## Zea mays LOC100272769 26S protease regulatory subunit 7 homolog A

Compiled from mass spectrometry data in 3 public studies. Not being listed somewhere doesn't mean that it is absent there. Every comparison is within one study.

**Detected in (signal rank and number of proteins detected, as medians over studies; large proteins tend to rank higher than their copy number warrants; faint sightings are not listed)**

- root (Zea mays with Herbaspirillum seropedicae)	rank 400 of 1000 (1 study)
- leaf	rank 490 of 1500 (1 study)
- root	rank 540 of 1600 (2 studies)